**Dstn Destrin in Cricetulus griseus [G3GVX2]**

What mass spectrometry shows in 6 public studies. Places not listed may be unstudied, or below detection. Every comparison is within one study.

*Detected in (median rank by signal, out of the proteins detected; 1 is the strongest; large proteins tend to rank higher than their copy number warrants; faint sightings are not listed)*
CHO cells | no. 140 of 1100 (1 study)
CHO-K1 cells | no. 420 of 3000 (5 studies, 240 to 1400)
CHO-K1GS cells | no. 2000 of 4700 (1 study)

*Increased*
CHO DP-12 cells in fed-batch suspension culture, day 8; concentrated feed (hyperosmolality) vs control medium addition, day 8: 1.5x (n=4)